# Tetrathiomolybdate treatment of SOX2/OCT4 reporter-positive human LM2 breast cancer cells

Tetrathiomolybdate is an oral copper chelator that has been tested in high-risk triple-negative breast cancer. Copper is needed by cytochrome c oxidase, the terminal enzyme of the mitochondrial respiratory chain. Sorted SOX2/OCT4 reporter-positive MDA-MB-231 LM2 cells, a more metastatic subpopulation, were treated with 0.5 µM tetrathiomolybdate or vehicle for 48 hours before whole-cell proteomics.

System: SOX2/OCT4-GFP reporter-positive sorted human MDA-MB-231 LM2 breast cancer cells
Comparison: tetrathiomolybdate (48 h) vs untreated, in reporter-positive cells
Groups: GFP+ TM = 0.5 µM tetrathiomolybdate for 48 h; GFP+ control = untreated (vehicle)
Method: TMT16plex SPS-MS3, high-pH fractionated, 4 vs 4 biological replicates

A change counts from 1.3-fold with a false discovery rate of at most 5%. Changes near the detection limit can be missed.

Of 7374 proteins compared, 4 were higher and none lower in “GFP+ TM” than in “GFP+ control”.

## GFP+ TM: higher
Fructose-bisphosphate aldolase C (ALDOC) [P09972]; 1.6×, 4/4 agree
Cystatin-SN (CST1) [P01037]; 1.6×, 4/4 agree
Elongation factor 1-alpha 2 (EEF1A2) [Q05639]; 1.4×, 4/4 agree
ALDH3A1 protein (ALDH3A1) [Q6PKA6]; 1.4×, 4/4 agree

The few proteins that rise, including the aldolase isoform ALDOC and cystatin-SN, change by less than twofold. Reporter-negative cells given the same drug show much of the same shift. Mitochondrial proteins as a group drift slightly lower with treatment, consistent with the drug's effect on the respiratory chain.